## Sus scrofa GGA3 Golgi associated, gamma adaptin ear containing, ARF binding protein 3 [A0A286ZN77]

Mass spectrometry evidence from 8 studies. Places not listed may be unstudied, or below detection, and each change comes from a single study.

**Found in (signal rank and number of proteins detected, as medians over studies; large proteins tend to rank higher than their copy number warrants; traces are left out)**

* cerebral cortex	no. 1400 of 4600 (1 study)
* caudate nucleus	no. 2100 of 5100 (1 study)
* jejunum	no. 2000 of 3500 (1 study)
* distal colon	no. 2100 of 3200 (1 study)
* endometrium	no. 2700 of 5100 (1 study)
* left atrium	no. 2700 of 5200 (1 study)
* right ventricle	no. 2800 of 5000 (1 study)
* right atrium	no. 3000 of 5200 (1 study)
* left ventricle	no. 3000 of 5000 (1 study)
* anterior pituitary cells	no. 3800 of 6400 (1 study)
* lung	no. 3800 of 6100 (1 study)
* pancreatic ductal organoids	no. 4600 of 8300 (1 study)
* pancreas	no. 4700 of 6900 (1 study)